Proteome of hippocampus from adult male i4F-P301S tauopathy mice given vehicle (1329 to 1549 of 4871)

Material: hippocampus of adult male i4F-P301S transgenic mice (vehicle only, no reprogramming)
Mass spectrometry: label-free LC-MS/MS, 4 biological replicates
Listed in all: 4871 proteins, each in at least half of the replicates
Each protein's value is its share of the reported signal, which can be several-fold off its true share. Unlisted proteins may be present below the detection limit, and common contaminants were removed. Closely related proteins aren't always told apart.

rank	symbol	accession	name	amount (ppm)
1329	Ppp1r21	Q3TDD9	Protein phosphatase 1 regulatory subunit 21	86
1330	Nfu1	Q9QZ23	NFU1 iron-sulfur cluster scaffold homolog, mitochondrial	86
1331	Snx4	Q91YJ2	Sorting nexin-4	86
1332	Mpp1	P70290	55 kDa erythrocyte membrane protein	86
1333	Ndufb7	Q9CR61	NADH dehydrogenase [ubiquinone] 1 beta subcomplex subunit 7	86
1334	Rpl8	P62918	Large ribosomal subunit protein uL2	86
1335	Hpx	Q91X72	Hemopexin	86
1336	Fgb	Q8K0E8	Fibrinogen beta chain	86
1337	Rpl35a	O55142	Large ribosomal subunit protein eL33	86
1338	Slc2a1	P17809	Solute carrier family 2, facilitated glucose transporter member 1	86
1339	Mlf2	Q99KX1	Myeloid leukemia factor 2	86
1340	Gab1	Q9QYY0	GRB2-associated-binding protein 1	85
1341	Ddost	O54734	Dolichyl-diphosphooligosaccharide--protein glycosyltransferase 48 kDa subunit	85
1342	Ctnna1	P26231	Catenin alpha-1	85
1343	Snu13	Q9D0T1	NHP2-like protein 1	85
1344	Plxnb2	B2RXS4	Plexin-B2	85
1345	Nudt21	Q9CQF3	Cleavage and polyadenylation specificity factor subunit 5	85
1346	Camk4	P08414	Calcium/calmodulin-dependent protein kinase type IV	85
1347	Gm2a	Q60648	Ganglioside GM2 activator	85
1348	Hcfc1	Q61191	Host cell factor 1	85
1349	Tbc1d10b	Q8BHL3	TBC1 domain family member 10B	85
1350	Cntnap2	Q9CPW0	Contactin-associated protein-like 2	84
1351	Pafah1b3	Q61205	Platelet-activating factor acetylhydrolase IB subunit alpha1	84
1352	Ide	Q9JHR7	Insulin-degrading enzyme	84
1353	Mgst3	Q9CPU4	Glutathione S-transferase 3, mitochondrial	84
1354	Gpt	Q8QZR5	Alanine aminotransferase 1	84
1355	Emc2	Q9CRD2	ER membrane protein complex subunit 2	84
1356	Acot11	Q8VHQ9	Acyl-coenzyme A thioesterase 11	84
1357	Gart	Q64737	Trifunctional purine biosynthetic protein adenosine-3	83
1358	Kctd16	Q5DTY9	BTB/POZ domain-containing protein KCTD16	83
1359	Ggt7	Q99JP7	Glutathione hydrolase 7	83
1360	Acss1	Q99NB1	Acetyl-coenzyme A synthetase 2-like, mitochondrial	83
1361	Pcbd1	P61458	Pterin-4-alpha-carbinolamine dehydratase	83
1362	Atxn10	P28658	Ataxin-10	83
1363	Hapln4	Q80WM4	Hyaluronan and proteoglycan link protein 4	83
1364	S100a13	P97352	Protein S100-A13	83
1365	Rplp1	P47955	Large ribosomal subunit protein P1	83
1366	Gabarapl2	P60521	Gamma-aminobutyric acid receptor-associated protein-like 2	83
1367	Etf1	Q8BWY3	Eukaryotic peptide chain release factor subunit 1	82
1368	Ehd4	Q9EQP2	EH domain-containing protein 4	82
1369	Calu	O35887	Calumenin	82
1370	Map1s	Q8C052	Microtubule-associated protein 1S	82
1371	Lin7b	O88951	Protein lin-7 homolog B	81
1372	Cpne3	Q8BT60	Copine-3	81
1373	Npc2	Q9Z0J0	NPC intracellular cholesterol transporter 2	81
1374	L2hgdh	Q91YP0	L-2-hydroxyglutarate dehydrogenase, mitochondrial	81
1375	Cpne7	Q0VE82	Copine-7	81
1376	Rpl7	P14148	Large ribosomal subunit protein uL30	81
1377	Exoc8	Q6PGF7	Exocyst complex component 8	81
1378	Arrb1	Q8BWG8	Beta-arrestin-1	80
1379	Mrpl12	Q9DB15	Large ribosomal subunit protein bL12m	80
1380	Fam177a1	Q8BR63	Protein FAM177A1	80
1381	Snrpb	P27048	Small nuclear ribonucleoprotein-associated protein B	80
1382	Ptpn23	Q6PB44	Tyrosine-protein phosphatase non-receptor type 23	80
1383	Nif3l1	Q9EQ80	NIF3-like protein 1	80
1384	Acads	Q07417	Short-chain specific acyl-CoA dehydrogenase, mitochondrial	79
1385	Pcbp4	P57724	Poly(rC)-binding protein 4	79
1386	Nit2	Q9JHW2	Omega-amidase NIT2	79
1387	Pak2	Q8CIN4	Serine/threonine-protein kinase PAK 2	79
1388	Camkk1	Q8VBY2	Calcium/calmodulin-dependent protein kinase kinase 1	79
1389	Plin3	Q9DBG5	Perilipin-3	79
1390	Hip1r	Q9JKY5	Huntingtin-interacting protein 1-related protein	79
1391	Nomo1	Q6GQT9	BOS complex subunit NOMO1	79
1392	Gmpr	Q9DCZ1	GMP reductase 1	79
1393	Crat	P47934	Carnitine O-acetyltransferase	78
1394	Mtor	Q9JLN9	Serine/threonine-protein kinase mTOR	78
1395	Jam3	Q9D8B7	Junctional adhesion molecule C	78
1396	Tsr2	Q8C8T8	Pre-rRNA-processing protein TSR2 homolog	78
1397	Rpl28	P41105	Large ribosomal subunit protein eL28	78
1398	Aldh3a2	P47740	Aldehyde dehydrogenase family 3 member A2	78
1399	Rps5	P97461	Small ribosomal subunit protein uS7	78
1400	Plxnb3	Q9QY40	Plexin-B3	78
1401	Gnao1	P18872	Guanine nucleotide-binding protein G(o) subunit alpha	78
1402	Gdap1	O88741	Ganglioside-induced differentiation-associated protein 1	78
1403	Pmpca	Q9DC61	Mitochondrial-processing peptidase subunit alpha	78
1404	Grm5	Q3UVX5	Metabotropic glutamate receptor 5	78
1405	Strn4	P58404	Striatin-4	78
1406	Vps11	Q91W86	Vacuolar protein sorting-associated protein 11 homolog	77
1407	Fermt2	Q8CIB5	Fermitin family homolog 2	77
1408	Igbp1	Q61249	Immunoglobulin-binding protein 1	77
1409	Aldh9a1	Q9JLJ2	4-trimethylaminobutyraldehyde dehydrogenase	77
1410	Hspa1l	P16627	Heat shock 70 kDa protein 1-like	77
1411	Lrrc59	Q922Q8	Leucine-rich repeat-containing protein 59	77
1412	Pdk2	Q9JK42	[Pyruvate dehydrogenase (acetyl-transferring)] kinase isozyme 2, mitochondrial	77
1413	Grm3	Q9QYS2	Metabotropic glutamate receptor 3	77
1414	Capza1	P47753	F-actin-capping protein subunit alpha-1	76
1415	Sbds	P70122	Ribosome maturation protein SBDS	76
1416	Kif5a	P33175	Kinesin heavy chain isoform 5A	76
1417	Mob4	Q6PEB6	MOB-like protein phocein	76
1418	Abhd16a	Q9Z1Q2	Phosphatidylserine lipase ABHD16A	76
1419	Cdip1	Q9DB75	Cell death-inducing p53-target protein 1	76
1420	Denr	Q9CQJ6	Density-regulated protein	76
1421	Mobp	Q9D2P8	Myelin-associated oligodendrocyte basic protein	76
1422	Adsl	P54822	Adenylosuccinate lyase	76
1423	Ube2v2	Q9D2M8	Ubiquitin-conjugating enzyme E2 variant 2	76
1424	Q91V76	Q91V76	Ester hydrolase C11orf54 homolog	76
1425	Eif3i	Q9QZD9	Eukaryotic translation initiation factor 3 subunit I	76
1426	Pgm3	Q9CYR6	Phosphoacetylglucosamine mutase	76
1427	Galk1	Q9R0N0	Galactokinase	76
1428	Ufd1	P70362	Ubiquitin recognition factor in ER-associated degradation protein 1	75
1429	Pmm1	O35621	Phosphomannomutase 1	75
1430	Stim2	P83093	Stromal interaction molecule 2	75
1431	Nae1	Q8VBW6	NEDD8-activating enzyme E1 regulatory subunit	75
1432	Hpcal1	P62748	Hippocalcin-like protein 1	75
1433	Rpl32	P62911	Large ribosomal subunit protein eL32	75
1434	Bles03	Q8VD62	UPF0696 protein C11orf68 homolog	75
1435	Irgq	Q8VIM9	Immunity-related GTPase family Q protein	75
1436	Sms	P97355	Spermine synthase	74
1437	Qars1	Q8BML9	Glutamine--tRNA ligase	74
1438	Fgg	Q8VCM7	Fibrinogen gamma chain	74
1439	Ufc1	Q9CR09	Ubiquitin-fold modifier-conjugating enzyme 1	74
1440	Adam11	Q9R1V4	Disintegrin and metalloproteinase domain-containing protein 11	74
1441	Cdh11	P55288	Cadherin-11	74
1442	Igf2r	Q07113	Cation-independent mannose-6-phosphate receptor	74
1443	Cenpv	Q9CXS4	Centromere protein V	74
1444	Trim32	Q8CH72	E3 ubiquitin-protein ligase TRIM32	74
1445	Arhgef12	Q8R4H2	Rho guanine nucleotide exchange factor 12	74
1446	Csnk2a2	O54833	Casein kinase II subunit alpha'	74
1447	Pcyt2	Q922E4	Ethanolamine-phosphate cytidylyltransferase	74
1448	Vps4a	Q8VEJ9	Vacuolar protein sorting-associated protein 4A	73
1449	Grpel1	Q99LP6	GrpE protein homolog 1, mitochondrial	73
1450	Arl8b	Q9CQW2	ADP-ribosylation factor-like protein 8B	73
1451	Rmdn3	Q3UJU9	Regulator of microtubule dynamics protein 3	73
1452	Rpl18	P35980	Large ribosomal subunit protein eL18	73
1453	Gtf2i	Q9ESZ8	General transcription factor II-I	73
1454	Ifit3	Q64345	Interferon-induced protein with tetratricopeptide repeats 3	73
1455	Chgb	P16014	Secretogranin-1	72
1456	Man2c1	Q91W89	Alpha-mannosidase 2C1	72
1457	Plekha7	Q3UIL6	Pleckstrin homology domain-containing family A member 7	72
1458	Cpt2	P52825	Carnitine O-palmitoyltransferase 2, mitochondrial	72
1459	Dek	Q7TNV0	Protein DEK	72
1460	Arfip2	Q8K221	Arfaptin-2	72
1461	Lrrc8c	Q8R502	Volume-regulated anion channel subunit LRRC8C	72
1462	Uchl5	Q9WUP7	Ubiquitin carboxyl-terminal hydrolase isozyme L5	72
1463	Calcoco1	Q8CGU1	Calcium-binding and coiled-coil domain-containing protein 1	71
1464	Tfam	P40630	Transcription factor A, mitochondrial	71
1465	Praf2	Q9JIG8	PRA1 family protein 2	71
1466	Apmap	Q9D7N9	Adipocyte plasma membrane-associated protein	71
1467	Anln	Q8K298	Anillin	71
1468	Hars1	Q61035	Histidine--tRNA ligase, cytoplasmic	71
1469	Rps23	P62267	Small ribosomal subunit protein uS12	71
1470	Ppp3ca	P63328	Protein phosphatase 3 catalytic subunit alpha	71
1471	Mtch1	Q791T5	Mitochondrial carrier homolog 1	71
1472	Rap1b	Q99JI6	Ras-related protein Rap-1b	71
1473	Ca1	P13634	Carbonic anhydrase 1	71
1474	Exog	Q8C163	Nuclease EXOG, mitochondrial	71
1475	Ccsap	Q8QZT2	Centriole, cilia and spindle-associated protein	71
1476	Plcd1	Q8R3B1	1-phosphatidylinositol 4,5-bisphosphate phosphodiesterase delta-1	71
1477	Psmd7	P26516	26S proteasome non-ATPase regulatory subunit 7	71
1478	Grin2a	P35436	Glutamate receptor ionotropic, NMDA 2A	71
1479	Ptbp1	P17225	Polypyrimidine tract-binding protein 1	71
1480	Cacna1e	Q61290	Voltage-dependent R-type calcium channel subunit alpha-1E	71
1481	Cpsf6	Q6NVF9	Cleavage and polyadenylation specificity factor subunit 6	70
1482	Dip2a	Q8BWT5	Disco-interacting protein 2 homolog A	70
1483	Cyp46a1	Q9WVK8	Cholesterol 24-hydroxylase	70
1484	Cpne4	Q8BLR2	Copine-4	70
1485	Cavin1	O54724	Caveolae-associated protein 1	70
1486	Rabggta	Q9JHK4	Geranylgeranyl transferase type-2 subunit alpha	70
1487	Actr10	Q9QZB7	Actin-related protein 10	70
1488	Lama2	Q60675	Laminin subunit alpha-2	70
1489	Mcu	Q3UMR5	Calcium uniporter protein, mitochondrial	70
1490	Vps18	Q8R307	Vacuolar protein sorting-associated protein 18 homolog	70
1491	Bcr	Q6PAJ1	Breakpoint cluster region protein	70
1492	Gaa	P70699	Lysosomal alpha-glucosidase	70
1493	Ddx19a	Q61655	ATP-dependent RNA helicase DDX19A	70
1494	Pgrmc2	Q80UU9	Membrane-associated progesterone receptor component 2	70
1495	Rgs14	P97492	Regulator of G-protein signaling 14	70
1496	Rab11fip5	Q8R361	Rab11 family-interacting protein 5	70
1497	Hk2	O08528	Hexokinase-2	69
1498	Gng4	P50153	Guanine nucleotide-binding protein G(I)/G(S)/G(O) subunit gamma-4	69
1499	Ech1	O35459	Delta(3,5)-Delta(2,4)-dienoyl-CoA isomerase, mitochondrial	69
1500	Gpc1	Q9QZF2	Glypican-1	69
1501	Cacng8	Q8VHW2	Voltage-dependent calcium channel gamma-8 subunit	69
1502	Tanc2	A2A690	Protein TANC2	69
1503	Grk2	Q99MK8	Beta-adrenergic receptor kinase 1	69
1504	Slc7a14	Q8BXR1	Solute carrier family 7 member 14	69
1505	Snrpa	Q62189	U1 small nuclear ribonucleoprotein A	69
1506	Gatd1	Q8BFQ8	Glutamine amidotransferase-like class 1 domain-containing protein 1	69
1507	Isoc2a	P85094	Isochorismatase domain-containing protein 2A	69
1508	Ngef	Q8CHT1	Ephexin-1	69
1509	Snx30	Q8CE50	Sorting nexin-30	69
1510	Dync1i2	O88487	Cytoplasmic dynein 1 intermediate chain 2	69
1511	Glrx5	Q80Y14	Glutaredoxin-related protein 5, mitochondrial	69
1512	Ipo9	Q91YE6	Importin-9	69
1513	Pfdn6	Q03958	Prefoldin subunit 6	69
1514	Tomm40	Q9QYA2	Mitochondrial import receptor subunit TOM40 homolog	68
1515	Thbs1	P35441	Thrombospondin-1	68
1516	Ube2z	Q3UE37	Ubiquitin-conjugating enzyme E2 Z	68
1517	Srrt	Q99MR6	Serrate RNA effector molecule homolog	68
1518	Aip	O08915	AH receptor-interacting protein	68
1519	Hdhd3	Q9CYW4	Haloacid dehalogenase-like hydrolase domain-containing protein 3	68
1520	Dmd	P11531	Dystrophin	68
1521	Apod	P51910	Apolipoprotein D	68
1522	Enpp6	Q8BGN3	Glycerophosphocholine cholinephosphodiesterase ENPP6	68
1523	Ssb	P32067	Lupus La protein homolog	67
1524	Mtmr1	Q9Z2C4	Phosphatidylinositol-3-phosphate phosphatase MTMR1	67
1525	Fxyd7	P59648	FXYD domain-containing ion transport regulator 7	67
1526	Rab12	P35283	Ras-related protein Rab-12	67
1527	Acaa1a	Q921H8	3-ketoacyl-CoA thiolase A, peroxisomal	67
1528	FAM120A	Q6A0A9	Constitutive coactivator of PPAR-gamma-like protein 1	67
1529	Iqsec3	Q3TES0	IQ motif and SEC7 domain-containing protein 3	67
1530	Sf1	Q64213	Splicing factor 1	67
1531	Mblac2	Q8BL86	Acyl-coenzyme A thioesterase MBLAC2	67
1532	Ppif	Q99KR7	Peptidyl-prolyl cis-trans isomerase F, mitochondrial	67
1533	Numa1	E9Q7G0	Nuclear mitotic apparatus protein 1	67
1534	Pfdn5	Q9WU28	Prefoldin subunit 5	66
1535	Capn5	O08688	Calpain-5	66
1536	QNG1	G3X8U3	Queuosine 5'-phosphate N-glycosylase/hydrolase	66
1537	Nap1l1	P28656	Nucleosome assembly protein 1-like 1	66
1538	Rbx1	P62878	E3 ubiquitin-protein ligase RBX1	66
1539	Ndufb1	P0DN34	NADH dehydrogenase [ubiquinone] 1 beta subcomplex subunit 1	66
1540	Pnpo	Q91XF0	Pyridoxine-5'-phosphate oxidase	66
1541	Kif3a	P28741	Kinesin-like protein KIF3A	66
1542	Stk39	Q9Z1W9	STE20/SPS1-related proline-alanine-rich protein kinase	66
1543	Api5	O35841	Apoptosis inhibitor 5	66
1544	Acyp2	P56375	Acylphosphatase-2	66
1545	Ckap4	Q8BMK4	Cytoskeleton-associated protein 4	66
1546	Map1lc3a	Q91VR7	Microtubule-associated protein 1 light chain 3 alpha	66
1547	Ca4	Q64444	Carbonic anhydrase 4	66
1548	Eif3d	O70194	Eukaryotic translation initiation factor 3 subunit D	65
1549	Adcy9	P51830	Adenylate cyclase type 9	65